# EGM_04819 (polyribonucleotide nucleotidyltransferase) in Macaca fascicularis

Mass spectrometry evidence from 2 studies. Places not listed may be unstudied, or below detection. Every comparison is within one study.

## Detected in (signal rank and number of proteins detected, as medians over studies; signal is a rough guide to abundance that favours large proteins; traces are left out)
• cerebral cortex	no. 2200 of 5300 (1 study)
• spinal cord	no. 2200 of 5200 (1 study)
• liver	no. 2200 of 4300 (1 study)